Bos taurus FERMT2 (FERMT2 protein)

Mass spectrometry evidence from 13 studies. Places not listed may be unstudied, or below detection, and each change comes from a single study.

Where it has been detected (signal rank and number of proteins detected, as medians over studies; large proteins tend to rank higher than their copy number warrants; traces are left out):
kidney  no. 330 of 5200 (1 study)
arcuate nucleus  no. 440 of 4300 (1 study)
submandibular gland  no. 490 of 3100 (1 study)
testis  no. 600 of 4400 (1 study)
myoblasts  no. 690 of 4800 (1 study)
granulosa cells  no. 740 of 4100 (1 study)
anterior pituitary  no. 1000 of 3800 (1 study)
blastocyst  no. 1000 of 2300 (1 study)
rumen epithelium  no. 1200 of 3000 (1 study)
endometrial epithelial cells  no. 1000 of 1700 (1 study)

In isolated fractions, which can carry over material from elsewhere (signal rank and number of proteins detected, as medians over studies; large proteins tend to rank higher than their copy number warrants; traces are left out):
ovarian cortex, decellularized extracellular matrix  no. 200 of 1900 (1 study)
ovarian medulla, decellularized extracellular matrix  no. 220 of 2200 (1 study)
oviduct, decellularized extracellular matrix  no. 270 of 2500 (1 study)
endometrium, decellularized extracellular matrix  no. 580 of 1900 (1 study)
heart, mitochondria  no. 850 of 3500 (1 study)

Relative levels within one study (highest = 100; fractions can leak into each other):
ovarian medulla decellularized extracellular matrix 100, ovarian cortex decellularized extracellular matrix 99, oviduct decellularized extracellular matrix 64, endometrium decellularized extracellular matrix 28

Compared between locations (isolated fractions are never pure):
endometrium vs oviduct, in Bos taurus decellularized extracellular matrix: 2.3x lower (n=10)
outer cortex region 1 vs outer cortex region 2, in insoluble fraction of lens cortex fiber cells from bovine lenses: 4.1x higher (n=4)